# Homo sapiens PAX3, Paired box protein Pax-3 [P23760]

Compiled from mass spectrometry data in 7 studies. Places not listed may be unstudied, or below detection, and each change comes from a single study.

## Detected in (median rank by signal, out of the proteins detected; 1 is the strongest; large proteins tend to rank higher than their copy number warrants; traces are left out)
- iPSC-derived midbrain progenitor cells	rank 2000 of 6700 (1 study)
- luminal progenitor cells	rank 3300 of 5800 (1 study)
- embryoid bodies	rank 4300 of 7200 (1 study)
- MEL202 R625G-DEG cells	rank 5400 of 7900 (1 study)

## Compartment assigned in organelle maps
- nucleus	HEK293 cells

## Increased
- embryoid bodies vs iPSCs, in embryoid bodies differentiated from human hi12 iPSCs vs human hi12 induced pluripotent stem cells: 26-fold (n=3)
- day 3 of neuronal differentiation vs undifferentiated iPSCs, in human KOLF2.1J iPSCs differentiated into neurons in culture: quantified only in day 3 (n=5)

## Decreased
- chronic BRAF-inhibitor resistant vs parental, both DMSO-treated, in human K029A melanoma cells: 3.5-fold (n=3)